**Nucleoporin NUP637, putative (PF3D7_0609000), Plasmodium falciparum**

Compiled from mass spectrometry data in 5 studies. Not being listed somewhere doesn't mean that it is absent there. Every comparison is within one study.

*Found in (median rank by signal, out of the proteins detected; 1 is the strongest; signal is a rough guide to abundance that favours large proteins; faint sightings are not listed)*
• gametocytes; no. 900 of 4300 (1 study)
• cultured cells (Plasmodium falciparum with Homo sapiens); no. 800 of 2500 (1 study)
• cultured cells; no. 1000 of 3800 (2 studies, 680 to 1400)
• asexual blood stage (Plasmodium falciparum with Homo sapiens); no. 2400 of 5900 (1 study)

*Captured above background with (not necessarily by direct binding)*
• rapalog-induced miniTurbo recruitment to PfVAP vs no rapalog — streptavidin pull-downs from Plasmodium falciparum 3D7 blood-stage parasites expressing 2xFKBP-PfVAP and FRB-miniTurbo — 2.2-fold (n=3)